Title: Mycolicibacterium smegmatis trpC Indole-3-glycerol phosphate synthase [A0QX95]

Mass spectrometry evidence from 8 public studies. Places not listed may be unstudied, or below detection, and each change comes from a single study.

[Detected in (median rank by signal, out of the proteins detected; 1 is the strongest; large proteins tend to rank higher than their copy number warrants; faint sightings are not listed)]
- cultured cells; #240 of 2800 (7 studies, 120 to 540)

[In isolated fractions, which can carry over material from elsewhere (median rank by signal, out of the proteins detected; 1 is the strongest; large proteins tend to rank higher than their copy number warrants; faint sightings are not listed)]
- cultured cells, ribosomes; #260 of 3100 (1 study)
- cultured cells, soluble fraction; #290 of 1600 (1 study)